DnaJ homolog subfamily C member 2 (dnj-11), Caenorhabditis elegans [Q94216]

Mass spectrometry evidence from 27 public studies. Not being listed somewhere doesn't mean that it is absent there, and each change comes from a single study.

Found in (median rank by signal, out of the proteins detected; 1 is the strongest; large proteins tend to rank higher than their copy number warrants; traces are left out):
* young adult; #640 of 4900 (3 studies, 290 to 930)
* whole animal; #760 of 4700 (4 studies, 620 to 1100)
* gonad; #600 of 2500 (1 study)
* embryo; #570 of 1900 (1 study)
* larva; #910 of 3300 (1 study)
* whole body; #1400 of 5100 (5 studies, 890 to 2000)
* whole organism; #1600 of 4100 (6 studies, 740 to 2100)

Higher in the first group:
* insoluble fraction of lysate from non-synchronized hsp-17 deletion Caenorhabditis elegans heated at 37 °C | added Hsp16.2 vs no added chaperone | 4.4-fold (n=4)

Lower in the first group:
* single whole adult Caenorhabditis elegans worms | adult day 5 vs adult day 1 | 1.9-fold (n=11)
* whole L1 larvae of Caenorhabditis elegans (wild type N2) | UV-B (60 mJ/cm2, 6 h) vs mock treatment | 1.9-fold (n=5)
* insoluble protein aggregates from Caenorhabditis elegans | day 6 vs day 0, wild type | 1.6-fold (n=3)
* soluble fraction of lysate from non-synchronized hsp-17 deletion Caenorhabditis elegans heated at 37 °C | added Hsp17 vs no added chaperone | 1.5-fold (n=4)
* insoluble fraction of lysate from non-synchronized hsp-17 deletion Caenorhabditis elegans heated at 37 °C | added Sip1 vs no added chaperone | 2.1-fold (n=4)
* whole adult C. elegans worms | day 5 vs day 1 of adulthood, wild type | 2.4-fold (n=4)
* whole adult C. elegans worms | day 15 vs day 1 of adulthood, wild type | 1.9-fold (n=4)
* whole adult Caenorhabditis elegans worms fed E. coli HT115 | adult day 12 vs adult day 2, both control RNAi | 1.7-fold (n=5)

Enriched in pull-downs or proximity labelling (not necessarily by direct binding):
* streptavidin pull-downs from L4-stage Caenorhabditis elegans worms grown on OP50 with biotin at 25 C | MSTR-1::TurboID pull-down vs wild-type N2 (no TurboID) | 18-fold (n=3)
* streptavidin pull-downs of biotinylated proteins from whole Caenorhabditis elegans animals | DAF-16::TurboID pull-down vs control line pull-down, wild-type background | 39-fold (n=3)

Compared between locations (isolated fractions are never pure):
* Caenorhabditis elegans | gonad vs intestine, single-worm tissue | 12-fold higher (n=6)
* Caenorhabditis elegans | gonad vs intestine, tissue pooled from five worms | 2.9-fold higher (n=4)